== Rattus norvegicus Psd (PH and SEC7 domain-containing protein 1) ==

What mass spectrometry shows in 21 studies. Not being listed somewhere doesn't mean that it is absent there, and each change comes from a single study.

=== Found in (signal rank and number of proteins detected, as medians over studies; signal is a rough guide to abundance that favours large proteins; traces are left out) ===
- medial prefrontal cortex — rank 750 of 4500 (1 study)
- nucleus accumbens — rank 1600 of 5900 (2 studies)
- frontal cortex — rank 1700 of 5800 (2 studies, 1200 to 2200)
- hippocampus — rank 2000 of 4800 (7 studies, 1000 to 3000)
- lateral septum — rank 1800 of 3800 (1 study)
- cortical neurons — rank 2200 of 4700 (1 study)
- brain — rank 2100 of 3600 (4 studies, 1900 to 2400)
- neocortex — rank 2000 of 3300 (1 study)
- cerebral cortex — rank 2600 of 3900 (1 study)
- medial amygdala — rank 2900 of 4500 (1 study)
- INS-1E cells — rank 5900 of 10000 (1 study)

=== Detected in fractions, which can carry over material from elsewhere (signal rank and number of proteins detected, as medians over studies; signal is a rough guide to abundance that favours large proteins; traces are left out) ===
- hippocampus, synaptosomes — rank 320 of 2100 (1 study)
- frontal cortex, synaptosomes — rank 1100 of 6700 (1 study)

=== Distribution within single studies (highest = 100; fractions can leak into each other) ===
- fractions of INS-1E cells: nucleus 100, membranes 51, whole 31, cytoplasm 13

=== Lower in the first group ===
- NHE6 knockout vs wild type [hippocampus of 8.5-month-old male rats]: 1.4-fold (n=7)

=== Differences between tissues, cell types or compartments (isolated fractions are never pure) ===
- nucleus vs total lysate [Rattus norvegicus INS-1E cells]: 3.1-fold higher (n=3)